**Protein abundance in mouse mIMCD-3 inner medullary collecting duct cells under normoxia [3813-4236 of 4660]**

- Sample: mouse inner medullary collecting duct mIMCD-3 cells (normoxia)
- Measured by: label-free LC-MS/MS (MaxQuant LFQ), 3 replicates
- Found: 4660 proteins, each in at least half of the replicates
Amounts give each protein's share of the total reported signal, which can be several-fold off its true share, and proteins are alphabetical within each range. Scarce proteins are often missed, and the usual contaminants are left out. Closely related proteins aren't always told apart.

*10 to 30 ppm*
Gene	Protein name
Actr5	Actin-related protein 5
Adgrg6	Adhesion G-protein coupled receptor G6
Adprs	ADP-ribosylhydrolase ARH3
Akap8l	A-kinase anchor protein 8-like
Akt1s1	Proline-rich AKT1 substrate 1
Aldoc	Fructose-bisphosphate aldolase C
Amacr	Alpha-methylacyl-CoA racemase
Ankrd40	Ankyrin repeat domain-containing protein 40
Arl6ip5	PRA1 family protein 3
Atpaf2	ATP synthase mitochondrial F1 complex assembly factor 2
Auh	Methylglutaconyl-CoA hydratase, mitochondrial
Blvrb	Flavin reductase (NADPH)
Brd3	Bromodomain-containing protein 3
Brox	BRO1 domain-containing protein BROX
Calcoco1	Calcium-binding and coiled-coil domain-containing protein 1
Cdc42se2	CDC42 small effector protein 2
Cdca2	Cell division cycle-associated protein 2
Cdyl	Chromodomain Y-like protein
Chmp6	Charged multivesicular body protein 6
Coil	Coilin
Commd10	COMM domain-containing protein 10
Cript	Cysteine-rich PDZ-binding protein
Cwc25	Pre-mRNA-splicing factor CWC25 homolog
Cwf19l2	CWF19-like protein 2
Dera	Deoxyribose-phosphate aldolase
Dhcr7	7-dehydrocholesterol reductase
Dnajc21	DnaJ homolog subfamily C member 21
Drosha	Ribonuclease 3
Dvl2	Segment polarity protein dishevelled homolog DVL-2
Dysf	Dysferlin
Eif4ebp1	Eukaryotic translation initiation factor 4E-binding protein 1
Ephb4	Ephrin type-B receptor 4
Exd2	Exonuclease 3'-5' domain-containing protein 2
Fam114a1	Protein Noxp20
Frmd8	FERM domain-containing protein 8
Fto	Alpha-ketoglutarate-dependent dioxygenase FTO
Gclc	Glutamate--cysteine ligase catalytic subunit
Gk	Glycerol kinase
Gla	Alpha-galactosidase A
Gnl3l	Guanine nucleotide-binding protein-like 3-like protein
Heatr5a	HEAT repeat-containing protein 5A
Hsd17b7	3-keto-steroid reductase/17-beta-hydroxysteroid dehydrogenase 7
Ikbkb	Inhibitor of nuclear factor kappa-B kinase subunit beta
Inppl1	Phosphatidylinositol 3,4,5-trisphosphate 5-phosphatase 2
Ints10	Integrator complex subunit 10
Kif15	Kinesin-like protein KIF15
Lcmt1	Leucine carboxyl methyltransferase 1
Lpcat1	Lysophosphatidylcholine acyltransferase 1
Lrrc8c	Volume-regulated anion channel subunit LRRC8C
Lypla2	Acyl-protein thioesterase 2
Lyplal1	Lysophospholipase-like protein 1
Lzts2	Leucine zipper putative tumor suppressor 2
Magt1	Dolichyl-diphosphooligosaccharide--protein glycosyltransferase subunit MAGT1
Map2k3	Dual specificity mitogen-activated protein kinase kinase 3
Map7d1	MAP7 domain-containing protein 1
Mdp1	Magnesium-dependent phosphatase 1
Med7	Mediator of RNA polymerase II transcription subunit 7
Micall2	MICAL-like protein 2
Mios	GATOR2 complex protein MIOS
Mrps12	Small ribosomal subunit protein uS12m
Msrb3	Methionine-R-sulfoxide reductase B3, mitochondrial
Mtch1	Mitochondrial carrier homolog 1
Naa16	N-alpha-acetyltransferase 16, NatA auxiliary subunit
Ndc80	Kinetochore protein NDC80 homolog
Nepro	Nucleolus and neural progenitor protein
Nfkbib	NF-kappa-B inhibitor beta
Nid2	Nidogen-2
Nrde2	Nuclear exosome regulator NRDE2
Nsd1	Histone-lysine N-methyltransferase, H3 lysine-36 specific
Nuf2	Kinetochore protein Nuf2
Nup42	Nucleoporin NUP42
Orc2	Origin recognition complex subunit 2
Parp2	Poly [ADP-ribose] polymerase 2
Patz1	POZ (BTB) and AT hook-containing zinc finger 1
Pcf11	Pre-mRNA cleavage complex 2 protein Pcf11
Pdcl	Phosducin-like protein
Pigt	GPI-anchor transamidase component PIGT
Polr1d	DNA-directed RNA polymerases I and III subunit RPAC2
Polr1f	DNA-directed RNA polymerase I subunit RPA43
Ppp1r13l	RelA-associated inhibitor
Prpf18	Pre-mRNA-splicing factor 18
Psmg2	Proteasome assembly chaperone 2
Pwwp3a	PWWP domain-containing DNA repair factor 3A
Rdh14	Retinol dehydrogenase 14
Retreg3	Reticulophagy regulator 3
Rfx1	MHC class II regulatory factor RFX1
Rigi	Antiviral innate immune response receptor RIG-I
Ring1	E3 ubiquitin-protein ligase RING1
Rps6ka4	Ribosomal protein S6 kinase alpha-4
Rsbn1l	Round spermatid basic protein 1-like
Shcbp1	SHC SH2 domain-binding protein 1
Slc4a11	Solute carrier family 4 member 11
Snapin	SNARE-associated protein Snapin
Sorcs2	VPS10 domain-containing receptor SorCS2
Ssr1	Translocon-associated protein subunit alpha
Suv39h2	Histone-lysine N-methyltransferase SUV39H2
Synj2bp	Synaptojanin-2-binding protein
Tbc1d4	TBC1 domain family member 4
Timm10b	Mitochondrial import inner membrane translocase subunit Tim10 B
Tmx4	Thioredoxin-related transmembrane protein 4
Tollip	Toll-interacting protein
Trim16	Tripartite motif-containing protein 16
Tsc22d2	TSC22 domain family protein 2
Ttc27	Tetratricopeptide repeat protein 27
Uaca	Uveal autoantigen with coiled-coil domains and ankyrin repeats
Ubp1	Upstream-binding protein 1
Usf1	Upstream stimulatory factor 1
Usp34	Ubiquitin carboxyl-terminal hydrolase 34
Usp48	Ubiquitin carboxyl-terminal hydrolase 48
Usp8	Ubiquitin carboxyl-terminal hydrolase 8
Vps53	Vacuolar protein sorting-associated protein 53 homolog
Vps72	Vacuolar protein sorting-associated protein 72 homolog
Wars2	Tryptophan--tRNA ligase, mitochondrial
Wdr37	WD repeat-containing protein 37
Wdr6	tRNA (34-2'-O)-methyltransferase regulator WDR6
Xpc	DNA repair protein complementing XP-C cells homolog
Zbtb20	Zinc finger and BTB domain-containing protein 20
Zdhhc13	Palmitoyltransferase ZDHHC13

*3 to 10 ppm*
Gene name	Name
Abi2	Abl interactor 2
Acap2	Arf-GAP with coiled-coil, ANK repeat and PH domain-containing protein 2
Adat2	tRNA-specific adenosine deaminase 2
Adgre5	Adhesion G protein-coupled receptor E5
Adi1	Acireductone dioxygenase
Aff4	AF4/FMR2 family member 4
Agfg2	Arf-GAP domain and FG repeat-containing protein 2
Aida	Axin interactor, dorsalization-associated protein
Alkbh7	Alpha-ketoglutarate-dependent dioxygenase alkB homolog 7, mitochondrial
Amot	Angiomotin
Anapc16	Anaphase-promoting complex subunit 16
Ankrd52	Serine/threonine-protein phosphatase 6 regulatory ankyrin repeat subunit C
Ano10	Anoctamin-10
App	Amyloid-beta precursor protein
Arf2	ADP-ribosylation factor 2
Arid4a	AT-rich interactive domain-containing protein 4A
Arl14ep	ARL14 effector protein
Arsb	Arylsulfatase B
Atp11c	Phospholipid-transporting ATPase 11C
Bcat1	Branched-chain-amino-acid aminotransferase, cytosolic
Bccip	BRCA2 and CDKN1A-interacting protein
Bdh1	D-beta-hydroxybutyrate dehydrogenase, mitochondrial
Bloc1s3	Biogenesis of lysosome-related organelles complex 1 subunit 3
Bmi1	Polycomb complex protein BMI-1
Bub1	Mitotic checkpoint serine/threonine-protein kinase BUB1
Bub1b	Mitotic checkpoint serine/threonine-protein kinase BUB1 beta
Cab39	Calcium-binding protein 39
Casp6	Caspase-6
Cbll1	E3 ubiquitin-protein ligase Hakai
Ccdc117	Coiled-coil domain-containing protein 117
Ccn1	CCN family member 1
Cdkal1	Threonylcarbamoyladenosine tRNA methylthiotransferase
Cebpb	CCAAT/enhancer-binding protein beta
Cemip2	Cell surface hyaluronidase
Cenpu	Centromere protein U
Cep170b	Centrosomal protein of 170 kDa protein B
Cetn3	Centrin-3
Chek2	Serine/threonine-protein kinase Chk2
Chid1	Chitinase domain-containing protein 1
Chuk	Inhibitor of nuclear factor kappa-B kinase subunit alpha
Cnnm4	Metal transporter CNNM4
Cnot11	CCR4-NOT transcription complex subunit 11
Cobl	Protein cordon-bleu
Cog5	Conserved oligomeric Golgi complex subunit 5
Col4a2	Collagen alpha-2(IV) chain
Commd8	COMM domain-containing protein 8
Cox7b	Cytochrome c oxidase subunit 7B, mitochondrial
Cr1l	Complement component receptor 1-like protein
Crebbp	Histone lysine acetyltransferase CREBBP
Ctdsp1	Carboxy-terminal domain RNA polymerase II polypeptide A small phosphatase 1
Ctu2	Cytoplasmic tRNA 2-thiolation protein 2
Cyth2	Cytohesin-2
D8Ertd738e	Leydig cell tumor 10 kDa protein homolog
Dap	Death-associated protein 1
Dapk3	Death-associated protein kinase 3
Dcp2	m7GpppN-mRNA hydrolase
Dda1	DET1- and DDB1-associated protein 1
Ddb2	DNA damage-binding protein 2
Ddx28	Probable ATP-dependent RNA helicase DDX28
Ddx49	Probable ATP-dependent RNA helicase DDX49
Dennd4c	DENN domain-containing protein 4C
Dhx33	ATP-dependent RNA helicase DHX33
Diablo	Diablo IAP-binding mitochondrial protein
Diaph3	Protein diaphanous homolog 3
Dlgap4	Disks large-associated protein 4
Dph2	2-(3-amino-3-carboxypropyl)histidine synthase subunit 2
Ears2	Nondiscriminating glutamyl-tRNA synthetase EARS2, mitochondrial
Ece1	Endothelin-converting enzyme 1
Echdc3	Enoyl-CoA hydratase domain-containing protein 3, mitochondrial
Ecsit	Evolutionarily conserved signaling intermediate in Toll pathway, mitochondrial
Ehbp1l1	EH domain-binding protein 1-like protein 1
Elmod2	ELMO domain-containing protein 2
Emc10	ER membrane protein complex subunit 10
Emc4	ER membrane protein complex subunit 4
Ensa	Alpha-endosulfine
Entpd5	Ectonucleoside triphosphate diphosphohydrolase 5
Etv6	Transcription factor ETV6
Exoc3	Exocyst complex component 3
Exoc5	Exocyst complex component 5
Exoc7	Exocyst complex component 7
Fam162a	Protein FAM162A
Fam234a	Protein FAM234A
Fam3c	Protein FAM3C
Fbxw8	F-box/WD repeat-containing protein 8
Fdx1	Adrenodoxin, mitochondrial
Fn3krp	Ketosamine-3-kinase
Foxk2	Forkhead box protein K2
Frk	Tyrosine-protein kinase FRK
Fut11	GDP-fucose protein O-fucosyltransferase 4
Fyn	Tyrosine-protein kinase Fyn
Galns	N-acetylgalactosamine-6-sulfatase
Gatb	Glutamyl-tRNA(Gln) amidotransferase subunit B, mitochondrial
Gcc1	GRIP and coiled-coil domain-containing protein 1
Gga3	ADP-ribosylation factor-binding protein GGA3
Ggps1	Geranylgeranyl pyrophosphate synthase
Gins4	DNA replication complex GINS protein SLD5
Gipc1	PDZ domain-containing protein GIPC1
Gmppa	Mannose-1-phosphate guanylyltransferase regulatory subunit alpha
Gorab	RAB6-interacting golgin
Gpatch4	G patch domain-containing protein 4
Gpn3	GPN-loop GTPase 3
Gpx4	Phospholipid hydroperoxide glutathione peroxidase GPX4
Gstz1	Maleylacetoacetate isomerase
Hacl1	2-hydroxyacyl-CoA lyase 1
Hdac3	Histone deacetylase 3
Hdhd3	Haloacid dehalogenase-like hydrolase domain-containing protein 3
Hook2	Protein Hook homolog 2
Hoxb9	Homeobox protein Hox-B9
Hps5	BLOC-2 complex member HPS5
Hsd17b11	Estradiol 17-beta-dehydrogenase 11
Hsdl1	Inactive hydroxysteroid dehydrogenase-like protein 1
Hsdl2	Hydroxysteroid dehydrogenase-like protein 2
Ift140	Intraflagellar transport protein 140 homolog
Ift22	Intraflagellar transport protein 22 homolog
Ing3	Inhibitor of growth protein 3
Irf2bp2	Interferon regulatory factor 2-binding protein 2
Itgb4	Integrin beta-4
Itsn2	Intersectin-2
Jak1	Tyrosine-protein kinase JAK1
Kank1	KN motif and ankyrin repeat domains 1
Kdm1b	Lysine-specific histone demethylase 1B
Kdm3a	Lysine-specific demethylase 3A
Kif3b	Kinesin-like protein KIF3B
Kin	DNA/RNA-binding protein KIN17
Klc4	Kinesin light chain 4
Knstrn	Small kinetochore-associated protein
Lars2	Probable leucine--tRNA ligase, mitochondrial
Lgalsl	Galectin-related protein
Lsm1	U6 snRNA-associated Sm-like protein LSm1
Ltn1	E3 ubiquitin-protein ligase listerin
Maff	Transcription factor MafF
Mafg	Transcription factor MafG
Mapk8	Mitogen-activated protein kinase 8
Mastl	Serine/threonine-protein kinase greatwall
Mcl1	Induced myeloid leukemia cell differentiation protein Mcl-1 homolog
Med10	Mediator of RNA polymerase II transcription subunit 10
Med11	Mediator of RNA polymerase II transcription subunit 11
Med6	Mediator of RNA polymerase II transcription subunit 6
Men1	Menin
Mfsd10	Major facilitator superfamily domain-containing protein 10
Micall1	MICAL-like protein 1
Micu1	Calcium uptake protein 1, mitochondrial
Mis12	Protein MIS12 homolog
Mkrn2	E3 ubiquitin-protein ligase makorin-2
Mlh1	DNA mismatch repair protein Mlh1
Mlst8	Target of rapamycin complex subunit LST8
Mnd1	Meiotic nuclear division protein 1 homolog
Mpi	Mannose-6-phosphate isomerase
Mrfap1	MORF4 family-associated protein 1
Mrgbp	MRG/MORF4L-binding protein
Mrm3	rRNA methyltransferase 3, mitochondrial
Mrps10	Small ribosomal subunit protein uS10m
Mrps6	Small ribosomal subunit protein bS6m
Mrtfb	Myocardin-related transcription factor B
Mtf2	Metal-response element-binding transcription factor 2
Mtif3	Translation initiation factor IF-3, mitochondrial
Mttp	Microsomal triglyceride transfer protein large subunit
Mvk	Mevalonate kinase
Myl6b	Myosin light chain 6B
Nagk	N-acetyl-D-glucosamine kinase
Nbeal2	Neurobeachin-like protein 2
Ndufaf1	Complex I intermediate-associated protein 30, mitochondrial
Ndufaf3	NADH dehydrogenase [ubiquinone] 1 alpha subcomplex assembly factor 3
Ndufb3	NADH dehydrogenase [ubiquinone] 1 beta subcomplex subunit 3
Nom1	Nucleolar MIF4G domain-containing protein 1
Npc1	NPC intracellular cholesterol transporter 1
Nr2c1	Nuclear receptor subfamily 2 group C member 1
Nr3c1	Glucocorticoid receptor
Nsmce1	Non-structural maintenance of chromosomes element 1 homolog
Nucb2	Nucleobindin-2
Nudt2	Bis(5'-nucleosyl)-tetraphosphatase [asymmetrical]
Ogfod3	2-oxoglutarate and iron-dependent oxygenase domain-containing protein 3
Osbpl1a	Oxysterol-binding protein-related protein 1
Oscp1	Protein OSCP1
Oxsr1	Serine/threonine-protein kinase OSR1
Pfdn5	Prefoldin subunit 5
Phc3	Polyhomeotic-like protein 3
Pias4	E3 SUMO-protein ligase PIAS4
Pigg	Phosphatidylinositol glycan anchor biosynthesis, class G
Pik3c3	Phosphatidylinositol 3-kinase catalytic subunit type 3
Plcg1	1-phosphatidylinositol 4,5-bisphosphate phosphodiesterase gamma-1
Plin2	Perilipin-2
Ppic	Peptidyl-prolyl cis-trans isomerase C
Ppip5k2	Inositol hexakisphosphate and diphosphoinositol-pentakisphosphate kinase 2
Ppm1a	Protein phosphatase 1A
Ppp2r5b	Serine/threonine-protein phosphatase 2A 56 kDa regulatory subunit beta isoform
Ppp2r5c	Serine/threonine-protein phosphatase 2A 56 kDa regulatory subunit gamma isoform
Pptc7	Protein phosphatase PTC7 homolog
Praf2	PRA1 family protein 2
Ptcd2	Pentatricopeptide repeat-containing protein 2, mitochondrial
Ptgr1	Prostaglandin reductase 1
Ptpmt1	Phosphatidylglycerophosphatase and protein-tyrosine phosphatase 1
Ptrh1	Probable peptidyl-tRNA hydrolase
Q5XFZ0	UPF0711 protein C18orf21 homolog
Q8C3W1	Uncharacterized protein C1orf198 homolog
Q922M7	Ashwin
Rab12	Ras-related protein Rab-12
Ralgapb	Ral GTPase-activating protein subunit beta
Ramac	RNA guanine-N7 methyltransferase activating subunit
Reep4	Receptor expression-enhancing protein 4
Ric8a	Chaperone Ric-8A
Rimoc1	RAB7A-interacting MON1-CCZ1 complex subunit 1
Ripk1	Receptor-interacting serine/threonine-protein kinase 1
Ripk3	Receptor-interacting serine/threonine-protein kinase 3
Ripor1	Rho family-interacting cell polarization regulator 1
Rmnd5a	E3 ubiquitin-protein ligase RMND5A
Rnf185	E3 ubiquitin-protein ligase RNF185
Rnf214	RING finger protein 214
Rngtt	mRNA-capping enzyme
Rps6kb1	Ribosomal protein S6 kinase beta-1
Rps6kb2	Ribosomal protein S6 kinase beta-2
Rpusd2	Pseudouridylate synthase RPUSD2
Rsbn1	Lysine-specific demethylase 9
Rsl24d1	Probable ribosome biogenesis protein RLP24
Rsrc1	Serine/Arginine-related protein 53
S100a13	Protein S100-A13
Samd1	Sterile alpha motif domain-containing protein 1
Sass6	Spindle assembly abnormal protein 6 homolog
Scfd2	Sec1 family domain-containing protein 2
Sco1	Protein SCO1 homolog, mitochondrial
Sde2	Splicing regulator SDE2
Sdr39u1	Epimerase family protein SDR39U1
Senp7	Sentrin-specific protease 7
Setd3	Actin-histidine N-methyltransferase
Setdb1	Histone-lysine N-methyltransferase SETDB1
Sgo1	Shugoshin 1
Sh3bp4	SH3 domain-binding protein 4
Ska3	SKA complex subunit 3
Slbp	Histone RNA hairpin-binding protein
Smad5/Smad1	Mothers against decapentaplegic homolog 5
Smap2	Stromal membrane-associated protein 2
Smg1	Serine/threonine-protein kinase SMG1
Smg6	Telomerase-binding protein EST1A
Smg8	Nonsense-mediated mRNA decay factor SMG8
Smg9	Nonsense-mediated mRNA decay factor SMG9
Smug1	Single-strand selective monofunctional uracil DNA glycosylase
Smyd2	N-lysine methyltransferase SMYD2
Snip1	Smad nuclear-interacting protein 1
Soat1	Sterol O-acyltransferase 1
Spag5	Sperm-associated antigen 5
Spc25	Kinetochore protein Spc25
Spg7	Mitochondrial inner membrane m-AAA protease component paraplegin
Ss18	Protein SSXT
Ssna1	Microtubule nucleation factor SSNA1
Stard10	START domain-containing protein 10
Stk10	Serine/threonine-protein kinase 10
Stk38	Serine/threonine-protein kinase 38
Stn1	CST complex subunit STN1
Stx18	Syntaxin-18
Swap70	Switch-associated protein 70
Syap1	Synapse-associated protein 1
Synj1	Synaptojanin-1
Taf5l	TAF5-like RNA polymerase II p300/CBP-associated factor-associated factor 65 kDa subunit 5L
Tapbp	Tapasin
Tbc1d1	TBC1 domain family member 1
Tdp1	Tyrosyl-DNA phosphodiesterase 1
Tefm	Transcription elongation factor, mitochondrial
Ten1	CST complex subunit TEN1
Terf1	Telomeric repeat-binding factor 1
Tex264	Testis-expressed protein 264 homolog
Tfb1m	Dimethyladenosine transferase 1, mitochondrial
Tmem245	Transmembrane protein 245
Tmem259	Membralin
Tmem87a	Transmembrane protein 87A
Tomm5	Mitochondrial import receptor subunit TOM5 homolog
Tonsl	Tonsoku-like protein
Tor1b	Torsin-1B
Tor3a	Torsin-3A
Tprkb	EKC/KEOPS complex subunit Tprkb
Trim32	E3 ubiquitin-protein ligase TRIM32
Trmt10c	tRNA methyltransferase 10 homolog C
Tsc2	Tuberin
Tsc22d1	TSC22 domain family protein 1
Tsc22d4	TSC22 domain family protein 4
Tulp3	Tubby-related protein 3
Twf2	Twinfilin-2
Txn2	Thioredoxin, mitochondrial
Txnrd3	Thioredoxin reductase 3
Ubxn6	UBX domain-containing protein 6
Uck2	Uridine-cytidine kinase 2
Uimc1	BRCA1-A complex subunit RAP80
Uprt	Uracil phosphoribosyltransferase homolog
Use1	Vesicle transport protein USE1
Vps18	Vacuolar protein sorting-associated protein 18 homolog
Vps35l	VPS35 endosomal protein-sorting factor-like
Vps37b	Vacuolar protein sorting-associated protein 37B
Vps41	Vacuolar protein sorting-associated protein 41 homolog
Vrk2	Serine/threonine-protein kinase VRK2
Wac	WW domain-containing adapter protein with coiled-coil
Wdr47	WD repeat-containing protein 47
Wnk1	Serine/threonine-protein kinase WNK1
Wrap53	Telomerase Cajal body protein 1
Yaf2	YY1-associated factor 2
Yeats2	YEATS domain-containing protein 2
Yipf3	Protein YIPF3
Zc3h7a	Zinc finger CCCH type containing 7 A
Zfand5	AN1-type zinc finger protein 5
Zftraf1	Zinc finger TRAF-type-containing protein 1
Zgpat	Zinc finger CCCH-type with G patch domain-containing protein
Zmiz1	Zinc finger MIZ domain-containing protein 1
Zmym3	Zinc finger MYM-type protein 3
Znf24	Zinc finger protein 24
Znf516	Zinc finger protein 516
Znf655	Zinc finger protein 655
Znf787	Zinc finger protein 787
Znhit2	Zinc finger HIT domain-containing protein 2